# Ixodes ricinus A0A131XWC4 putative vesicle coat protein clathrin light chain

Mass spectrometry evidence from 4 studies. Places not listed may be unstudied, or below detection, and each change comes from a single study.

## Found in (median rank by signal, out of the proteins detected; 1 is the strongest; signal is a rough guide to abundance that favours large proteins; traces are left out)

• eggs  no. 62 of 210 (1 study)
• midgut  no. 200 of 430 (3 studies, 90 to 530)

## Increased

• midgut of adult female Ixodes ricinus ticks | 1 day of feeding vs unfed | 2.2x (n=3)
• midgut of adult female Ixodes ricinus ticks | 3 days of feeding vs unfed | 3x (n=3)
• midgut of adult female Ixodes ricinus ticks | 5 days of feeding vs unfed | 4.7x (n=3)
• midgut of adult female Ixodes ricinus ticks | 4 days after detachment vs unfed | 4.8x (n=3); this study has 2 more such comparisons